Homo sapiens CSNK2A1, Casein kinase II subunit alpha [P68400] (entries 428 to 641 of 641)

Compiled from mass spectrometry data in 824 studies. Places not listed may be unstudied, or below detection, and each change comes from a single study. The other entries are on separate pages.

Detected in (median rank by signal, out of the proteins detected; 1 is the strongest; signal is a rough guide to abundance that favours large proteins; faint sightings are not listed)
- brainstem  no. 1500 of 4000 (1 study)
- bronchial epithelial cells  no. 1500 of 3700 (1 study)
- colorectal tumor  no. 1900 of 6100 (3 studies, 1200 to 2100)
- skull  no. 1600 of 4200 (2 studies, 1500 to 1700)
- placenta  no. 1200 of 2500 (1 study)
- monocyte-derived macrophages  no. 1900 of 5800 (4 studies, 1500 to 2300)
- CD8+ CAR-T cells  no. 2000 of 6400 (1 study)
- midbrain organoids  no. 2000 of 6300 (1 study)
- lung  no. 1600 of 4400 (6 studies, 1000 to 3600)
- tonsil  no. 1200 of 2200 (1 study)
- adipocytes  no. 1500 of 3700 (2 studies, 950 to 2100)
- trigeminal ganglion  no. 1200 of 2300 (1 study)
- bone marrow plasma cells  no. 1600 of 3900 (1 study)
- 786-O cells  no. 1000 of 1600 (1 study)
- sonicate fluid  no. 1300 of 2700 (1 study)
- temporal artery  no. 1600 of 4200 (1 study)
- thyroid  no. 1200 of 2100 (2 studies, 1100 to 1200)
- placental villi (Homo sapiens with Zika virus)  no. 1400 of 3200 (1 study)
- ocular surface  no. 1000 of 1600 (1 study)
- heart  no. 1600 of 4200 (3 studies, 1000 to 1800)
- liver spheroids  no. 970 of 1500 (1 study)
- CaOV3 cells  no. 1800 of 5000 (1 study)
- tear fluid  no. 1400 of 3200 (2 studies, 1000 to 1900)
- skeletal muscle myotubes  no. 1500 of 3300 (1 study)
- motor cortex  no. 1400 of 3000 (1 study)
- skeletal muscle  no. 1400 of 2900 (6 studies, 910 to 1900)
- thrombus  no. 1300 of 2300 (1 study)
- iPSC-derived macrophages  no. 1900 of 5300 (3 studies, 1500 to 2100)
- skull bone marrow  no. 1700 of 4300 (1 study)
- colon mucosa  no. 1500 of 3100 (2 studies)
- exocrine pancreas  no. 2000 of 5800 (2 studies, 1100 to 3000)
- bronchoalveolar lavage fluid  no. 1800 of 4600 (1 study)
- THP-1 cells (Homo sapiens with Mycobacterium marinum)  no. 1500 of 3100 (1 study)
- occipital artery  no. 1700 of 4200 (1 study)
- spleen  no. 1500 of 3200 (1 study)
- medulloblastoma  no. 2400 of 7700 (2 studies, 700 to 4000)
- iPSC-derived midbrain dopaminergic neurons  no. 2200 of 6800 (2 studies, 1600 to 2800)
- OCI cells  no. 1500 of 2900 (1 study)
- Calu-3 cells  no. 2400 of 7400 (2 studies, 1200 to 3500)
- HEK293A cells  no. 1800 of 4400 (1 study)
- synovial membrane  no. 2300 of 7000 (1 study)
- trophectoderm-like cells  no. 2600 of 8600 (1 study)
- renal proximal tubular epithelial cells (Homo sapiens with BK polyomavirus)  no. 2400 of 7500 (1 study)
- liver  no. 2000 of 4800 (13 studies, middle half 1400 to 2100)
- iPSC-derived astrocytes  no. 2400 of 6900 (3 studies, 1500 to 3200)
- SK-BR-3 cells  no. 2200 of 5700 (2 studies, 1600 to 2800)
- epidermis of skin equivalent  no. 1700 of 3700 (1 study)
- breast  no. 2400 of 6600 (2 studies, 1900 to 2800)
- renal proximal tubular epithelial cells  no. 2500 of 7500 (1 study)
- colorectal adenoma  no. 2100 of 5200 (2 studies, 1600 to 2600)
- skin  no. 1800 of 3700 (5 studies, 1300 to 2500)
- colon  no. 2000 of 4600 (4 studies, 1100 to 4500)
- urothelial cells (Homo sapiens with BK polyomavirus)  no. 2600 of 7500 (1 study)
- honeycomb cyst airway  no. 1800 of 3500 (1 study)
- exocrine pancreas parenchyma  no. 1500 of 2500 (1 study)
- monocytes  no. 1700 of 3000 (1 study)
- luminal progenitor cells  no. 2300 of 5800 (1 study)
- limbal epithelial stem cells  no. 2000 of 4100 (1 study)
- myocardium  no. 1600 of 2800 (1 study)
- metastatic pancreatic ductal adenocarcinoma tumor  no. 2600 of 7000 (1 study)
- soleus muscle  no. 2100 of 4700 (2 studies, 2000 to 2200)
- skin fibroblasts  no. 2400 of 5900 (2 studies, 1100 to 3700)
- urothelial cells  no. 2700 of 7500 (1 study)
- B cells  no. 2200 of 4900 (2 studies, 940 to 3400)
- H460 cells  no. 2600 of 6500 (1 study)
- hepatocyte-like cells  no. 1800 of 3300 (1 study)
- pleura  no. 2400 of 5500 (1 study)
- aortic smooth muscle cells  no. 2300 of 5300 (1 study)
- kidney cortex  no. 2500 of 6200 (1 study)
- carotid atherosclerotic plaque  no. 2200 of 4400 (1 study)
- gingival fibroblasts (Homo sapiens with Human alphaherpesvirus 1)  no. 2400 of 5200 (1 study)
- SGBS preadipocytes  no. 1700 of 2600 (1 study)
- mitral valve  no. 1900 of 3000 (1 study)
- mesangial cells  no. 2900 of 6800 (1 study)
- pancreatic neuroendocrine neoplasm  no. 3000 of 7000 (1 study)
- HaCaT cells (Homo sapiens with Human alphaherpesvirus 1)  no. 2800 of 5800 (1 study)
- glioblastoma primary cells  no. 2100 of 3200 (1 study)
- HFFF2 cells  no. 3100 of 6700 (1 study)
- Hep3B2.1-7 cells  no. 3100 of 6600 (1 study)
- heart left ventricle  no. 2900 of 5600 (2 studies, 1300 to 4500)
- SNU-423 cells  no. 3300 of 6600 (1 study)
- thoracic aorta  no. 3500 of 6800 (1 study)
- kidney tubules  no. 3000 of 5000 (1 study)
- cultured adipocytes  no. 3500 of 6000 (1 study)
- IMR-90 cells  no. 3900 of 7500 (1 study)
- SEM cells  no. 4800 of 8100 (1 study)
- mesenchymal stem cells  no. 4300 of 6300 (1 study)

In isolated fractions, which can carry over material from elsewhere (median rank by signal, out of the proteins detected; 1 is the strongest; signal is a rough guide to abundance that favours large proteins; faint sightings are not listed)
- fibroblasts, virions (human cytomegalovirus with Homo sapiens)  no. 34 of 400 (1 study)
- breast cancer bone metastatic cells, Dact1 condensates  no. 59 of 1100 (1 study)
- A3.01 cells, extracellular vesicles  no. 71 of 770 (1 study)
- brain microvessels, microvessels  no. 220 of 1600 (1 study)
- cerebral cortex, microvessels  no. 520 of 6100 (1 study)
- iPSC-derived cortical neurons, insoluble fraction  no. 380 of 3200 (1 study)
- HEK293 cells, polysome fractions 9-10  no. 370 of 2900 (1 study)
- HCT116 cells, nucleus  no. 350 of 2500 (2 studies, 210 to 490)
- HEK293 cells, chromatin  no. 480 of 4500 (1 study)
- MDA-MB-231 cells, nucleus  no. 510 of 4600 (1 study)
- virions (Human betaherpesvirus 5 with Homo sapiens)  no. 400 of 2800 (1 study)
- HCT116 cells, cytoplasm  no. 420 of 3000 (2 studies, 390 to 440)
- HIPEC cells, extracellular vesicles  no. 370 of 2200 (1 study)
- metastatic melanoma tissue, extracellular vesicles  no. 630 of 6000 (1 study)
- OVCAR-8 cells, cell surface  no. 300 of 1300 (1 study)
- HIPEC cells, extracellular vesicles (Homo sapiens with Human betaherpesvirus 5)  no. 400 of 2300 (1 study)
- iPSC-derived cardiac fibroblast matrix, decellularized extracellular matrix  no. 640 of 5700 (1 study)
- HAP1 cells, nucleus  no. 430 of 2400 (1 study)
- brain white matter, myelin  no. 630 of 4600 (1 study)
- HEK293T cells, lysosomes  no. 500 of 2600 (1 study)
- LNCaP cells, extracellular vesicles  no. 610 of 3800 (1 study)
- fetal cortex cerebroids, cellular CHAPS-soluble fraction  no. 520 of 2700 (1 study)
- kidney organoids, cellular fraction  no. 660 of 4100 (1 study)
- MDA-MB-231 cells, extracellular vesicles  no. 470 of 2000 (1 study)
- HEK293F cells, nucleus  no. 750 of 5100 (1 study)
- DOK cells, migrasomes  no. 500 of 2300 (1 study)
- keratinocytes, integrin adhesion complexes  no. 400 of 1500 (1 study)
- HEK293T cells, REEP5-positive ER membrane vesicles  no. 650 of 3700 (1 study)
- MDA-MB-231 cells, cytosol  no. 720 of 4200 (1 study)
- angular gyrus, sarkosyl-insoluble fraction  no. 970 of 7500 (1 study)
- kidney organoids, extracellular matrix  no. 750 of 3500 (1 study)
- fibroblasts, cytosol (Homo sapiens with Murine respirovirus)  no. 980 of 5900 (1 study)
- fibroblasts, cytosol  no. 1000 of 6100 (1 study)
- HEK293T cells, microsomes  no. 1100 of 6400 (1 study)
- engineered vascular tissue, ECM-enriched extract (guanidine)  no. 1300 of 7800 (1 study)
- U2OS cells, nucleus  no. 800 of 3100 (1 study)
- PANC-1 cells, extracellular vesicles  no. 730 of 2500 (1 study)
- angular gyrus, Sarkosyl-soluble fraction  no. 930 of 4000 (1 study)
- fibroblasts, nucleus (Homo sapiens with Murine respirovirus)  no. 1200 of 6600 (1 study)
- RPE1 cells, chromatin  no. 1100 of 4600 (1 study)
- fibroblasts, nucleus  no. 1300 of 6600 (1 study)
- AMO-1 cells, cell surface  no. 960 of 3400 (1 study)
- K562 cells, NP-40-soluble fraction  no. 1200 of 5400 (1 study)
- foreskin fibroblasts, nucleus  no. 1100 of 4500 (1 study)
- PC-3 cells, extracellular vesicles  no. 1000 of 3600 (1 study)
- BLaER1 cells, chromatin  no. 1200 of 4800 (1 study)
- HEK293F cells, cytoplasm  no. 1300 of 5700 (1 study)
- pancreatic cancer cell lines, culture medium  no. 1200 of 4100 (1 study)
- colorectal cancer cell lines, culture medium  no. 1200 of 4100 (1 study)
- A549 cells, early endosomes (Homo sapiens with Influenza A virus)  no. 1700 of 7400 (1 study)
- Huh7 cells, cytoplasm  no. 1500 of 5700 (1 study)
- foreskin fibroblasts, cytoplasm  no. 1600 of 5900 (1 study)
- A549 cells, late endosomes (Homo sapiens with Influenza A virus)  no. 2000 of 7200 (1 study)
- engineered vascular tissue, soluble extract  no. 2200 of 8100 (1 study)
- IMR-90 cells, soluble fraction  no. 2100 of 7100 (1 study)

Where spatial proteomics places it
- cytosol (UniProt gives nucleus)  U2OS cells, THP-1 cells, HaCaT cells, A549 cells
- dense cytosol (UniProt gives nucleus)  MRC-5 cells, fibroblasts

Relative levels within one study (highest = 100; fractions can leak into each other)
- HCT116 cells 100, HEK293T cells 75, RPE1 cells 56, U2OS cells 55
- HuH-6 cells 100, PH5CH hepatocytes 87, HepG2 cells 81, SNU-182 cells 72, down to SNU-387 cells 38
- SK-MEL-147 cells 100, Jurkat cells 94, NCI-H1975 cells 85, SK-MEL-2 cells 83, down to K562 cells 40
- Huh-6 cells 100, PH5CH cells 86, HepG2 cells 81, PH5CM-LTb1 cells 79, down to SNU-387 cells 37
- GIN31 cells 100, GIN8 cells 71, GIN28 cells 47, astrocytes 29
- fractions of DiFi cells: non-vesicular fraction 100, extracellular vesicles 6, heavy extracellular vesicles 3

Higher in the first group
- human 22Rv1 prostate cancer cells; PeS-9 (4 µM, 48 h) vs DMSO vehicle: 2.5-fold (n=3)
- primary B cells isolated from human peripheral blood and cultured; EBV infection (2 days) vs uninfected: 1.3-fold (n=3)
- human BT-549 breast cancer cells vs human MCF-10A breast epithelial cells; BT-549 triple-negative breast cancer cells vs non-tumorigenic MCF-10A cells: 1.6-fold (n=9)
- cultured human cells (FamB set); Torin plus CK2 inhibitor vs Torin alone: 1.3-fold (n=4)
- human HEK293T cells; MG132 vs DMSO in cysteine-free medium: 1.9-fold (n=4)
- hepatic progenitor cells (day 9 of differentiation) derived from human embryonic stem cells; HNF4A DNA-binding domain deletion vs wild type, at day 9: 2-fold (n=4)
- immature hepatocytes (day 16 of differentiation) derived from human embryonic stem cells; HNF4A DNA-binding domain deletion vs wild type, at day 16: 1.8-fold (n=4)
- human hiPSC-derived Ngn2-induced neurons vs human hiPSCs; Ngn2-induced neurons (18 days) vs hiPSCs: 2-fold (n=2)
- liver tissue from patients with hepatocellular carcinoma; hepatocellular carcinoma tumor vs adjacent non-tumor tissue: 1.9-fold (n=124)
- liver tissue of hepatocellular carcinoma patients; hepatocellular carcinoma tumor vs matched adjacent non-tumor tissue: 1.6-fold (n=8)
- human PSN1 pancreatic cancer cells; JNJ-64619178 plus indisulam (96 h) vs DMSO: 1.7-fold (n=8)
- human SH-SY5Y neuroblastoma cells; differentiation for 10 days vs undifferentiated, wild type: 1.8-fold (n=3)
- full-thickness skin biopsies from leg wounds of healthy older adults; 2 days after wounding vs 1 day after wounding: 1.5-fold (n=14)
- full-thickness skin biopsies from leg wounds of healthy older adults; 7 days after wounding vs 1 day after wounding: 1.4-fold (n=14)

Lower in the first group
- human A673 Ewing sarcoma cells; 3D culture vs 2D adherent culture, control shGFP cells: 1.3-fold (n=3)
- extracellular vesicles isolated from the interstitium of human colon tissue; colon tumour vs non-tumour mucosa: 1.6-fold (n=10)
- human induced pluripotent stem cells undergoing hepatogenic differentiation; day 12 of hepatogenic differentiation vs day 0 undifferentiated: 2.5-fold (n=4)
- human induced pluripotent stem cells undergoing hepatogenic differentiation; day 12 of HC3X differentiation vs day 0 undifferentiated: 2.7-fold (n=4)
- human induced pluripotent stem cells undergoing hepatogenic differentiation; day 20 of HC3X differentiation vs day 0 undifferentiated: 3.1-fold (n=4)
- human HT-29 colorectal adenocarcinoma cells; 25 µM mitragynine (24 h) vs DMSO vehicle: 1.6-fold (n=5)
- human HT-29 colorectal adenocarcinoma cells; 50 µM mitragynine (24 h) vs DMSO vehicle: 2-fold (n=5)
- induced hepatocytes differentiated from human iPSCs in culture vs human induced pluripotent stem cells; induced hepatocytes vs iPSCs, both control: 2.3-fold (n=5)
- human iPSC-derived NGN2-induced glial-free excitatory neurons (igNeurons) differentiated from iPSCs; day 40 neurons vs undifferentiated iPSCs: 1.8-fold (n=3)
- human iPSC-derived cardiomyocytes; day 60 vs day 5 of maturation, cTnC D65A mutant: 1.7-fold (n=3)
- human Ff-I01 iPSCs differentiated into hepatocyte-like cells in 2D culture; day 11 of differentiation vs day 0 iPSCs: 1.6-fold (n=3)
- human Ff-I01 iPSCs differentiated into hepatocyte-like cells in 2D culture; day 13 of differentiation vs day 0 iPSCs: 2.1-fold (n=3)
- human Ff-I01 iPSCs differentiated into hepatocyte-like cells in 2D culture; day 17 of differentiation vs day 0 iPSCs: 3.8-fold (n=2)
- human Ff-I01 iPSCs differentiated into hepatocyte-like cells in 2D culture; day 21 of differentiation vs day 0 iPSCs: 2.8-fold (n=3)
- immortalized human KM155C25 skeletal muscle satellite cells; differentiation day 3 (72 h) vs proliferating myoblasts (day -1): 1.7-fold (n=3)
- immortalized human KM155C25 skeletal muscle satellite cells; differentiation day 4 (96 h) vs proliferating myoblasts (day -1): 2.1-fold (n=3)
- human MDA-MB-231 breast cancer cells; palbociclib (7 days) vs DMSO, in serum-containing medium: 1.3-fold (n=2)
- serum-free culture medium of human MDA-MB-231 breast cancer cells; palbociclib (7 days) vs DMSO: 1.4-fold (n=3)
- human MDA-MB-231 triple-negative breast cancer cells; radioresistant vs parental (radiosensitive): 1.7-fold (n=3)
- human RD-ES Ewing sarcoma cells with doxycycline-inducible EWSR1-FLI1 shRNA; doxycycline-induced EWSR1-FLI1 knockdown vs untreated: 1.6-fold (n=3)
- human SH-SY5Y neuroblastoma cells; retinoic acid in 3% FBS for 6 days vs undifferentiated: 1.6-fold (n=3)

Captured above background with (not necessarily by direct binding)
- anti-FLAG pull-downs from human 293GP cells; FLAG-RSK3 pull-down vs empty FLAG vector pull-down: quantified only in FLAG-RSK3 (n=3)
- streptavidin pull-downs of biotinylated proteins from human A549 cells expressing BRD9-TurboID vs streptavidin pull-downs of biotinylated proteins from human A549 cells expressing mCherry-TurboID; BRD9-TurboID vs mCherry-TurboID control: 3-fold (n=3)
- streptavidin pull-downs of biotinylated proteins from human AD-293 cells transiently expressing BirA* fusions, grown with biotin; BirA*-TLK2 pull-down vs BirA* alone: 3.2-fold (n=9)
- nuclear extract pull-downs from human diffuse midline glioma cells; CBX2 pull-down vs parental control: 2.8-fold (n=3)
- StrepTactin pull-downs from doxycycline-induced human HEK 293 cells overexpressing a Strep-HA-tagged bait; SLC4A4 pull-down vs GFP alone: 58-fold (n=2)
- GlcNAz click-chemistry pull-downs from human HEK293T cells; GlcNAz labeling vs no GlcNAz: 6.9-fold (n=3)
- anti-GFP chromatin pull-downs from human HEK293T cells with doxycycline-induced GFP-tagged protein; ZBTB11-GFP pull-down vs GFP alone: quantified only in ZBTB11-GFP (n=2)
- anti-GFP chromatin pull-downs from human HEK293T cells with doxycycline-induced GFP-tagged protein; ZBTB7A-GFP pull-down vs GFP alone: quantified only in ZBTB7A-GFP (n=2)
- XO44 kinase-probe pull-downs from human HEK293T cells; XO44 probe vs no probe: 2.8-fold (n=2)
- anti-FLAG pull-downs from human HEK293T cells; Flag-YTHDC1 pull-down vs empty vector pull-down: 7.6-fold (n=3)
- His6-tagged bait pull-downs on m-IMAC columns from human MCF-7 cell lysate; His6-Max pull-down vs His6-GFP control pull-down: 2.9-fold (n=3, technical repeats)
- streptavidin pull-downs of biotinylated proteins from human MRC-5/hTERT lung fibroblasts expressing TurboID fusions; IRF9-TurboID vs TurboID-GFP, both with IFN-α2 for 120 min: 4.9-fold (n=3)
- streptavidin pull-downs of biotinylated proteins from human MRC-5/hTERT lung fibroblasts expressing TurboID fusions; TYK2-TurboID vs TurboID-GFP-NES, no IFN-α2: 10-fold (n=3)
- streptavidin pull-downs of biotinylated proteins from human MRC-5/hTERT lung fibroblasts expressing TurboID fusions; TYK2-TurboID vs TurboID-GFP-NES, both with IFN-α2 for 20 min: quantified only in TYK2 20 min (n=3)
- XO44 probe pull-downs from human MV4-11 cells; XO44 probe vs no-probe vehicle: 4.2-fold (n=2)
- streptavidin pull-downs from patient-derived glioblastoma culture U3017MG; surface-biotinylated capture vs control capture, hypoxia: 5.8-fold (n=3)
- BioID proximity-labelled proteins from human T-REx HEK293 cells; NS5 BioID vs negative control: 4-fold (n=4)

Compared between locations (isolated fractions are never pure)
- extracellular vesicles isolated by density gradient from postmortem brain tissue of individuals with Alzheimer's disease; density fraction 8 vs fraction 1: 1.7-fold higher (n=5)
- Homo sapiens culture medium; CAF secretome vs colorectal cancer cell secretome: 1.3-fold lower (n=9)
- cortical brain tissue of healthy adult humans; isolated cerebral vessels vs bulk cortical tissue: 2.7-fold higher (n=4)
- conditioned medium of human DiFi colorectal cancer cells; supermeres vs extracellular vesicle pellet, 2D culture: quantified only in EV pellet 2D (n=3)
- conditioned medium of human DiFi colorectal cancer cells; supermeres vs extracellular vesicle pellet, 3D culture: 4.4-fold lower (n=3)
- conditioned medium of human DiFi colorectal cancer cells grown in a 3D hollow-fiber bioreactor; non-vesicular fraction vs small EVs: 8.5-fold higher (n=4)
- Homo sapiens foreskin fibroblasts; nuclear vs cytoplasmic fraction, mock-infected: 1.7-fold higher (n=3)
- Homo sapiens HEK293F cells; nuclear fraction vs cytoplasmic fraction: 2.4-fold higher (n=4)
- human neural stem cells; nucleus vs cytosol: 1.5-fold higher (n=4)
- human SW480 colorectal cancer cells; small membrane-bound remnants vs cell lysate: 2.6-fold higher (n=3)

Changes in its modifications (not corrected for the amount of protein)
- S2 phosphorylation (P68400): human OVCAR5 ovarian cancer cells; cisplatin for 24 h vs untreated, V5-CT45 cells: 2.5-fold lower (n=4)
- S287 phosphorylation (P68400): human PANC-1 pancreatic carcinoma cells; vvDD-IL2 vaccinia virus infection vs mock: 2.6-fold higher (n=4)